# Macaca fascicularis PRDX5 Peroxiredoxin-5

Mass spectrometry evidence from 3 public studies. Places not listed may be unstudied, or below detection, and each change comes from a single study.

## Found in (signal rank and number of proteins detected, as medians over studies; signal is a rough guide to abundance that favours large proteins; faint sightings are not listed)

sperm | rank 45 of 1500 (1 study)
spinal cord | rank 170 of 5200 (1 study)
cerebral cortex | rank 180 of 5300 (1 study)

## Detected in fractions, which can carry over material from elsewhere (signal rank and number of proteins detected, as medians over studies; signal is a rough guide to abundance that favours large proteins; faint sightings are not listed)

cerebral cortex, synaptosomes | rank 74 of 7900 (1 study)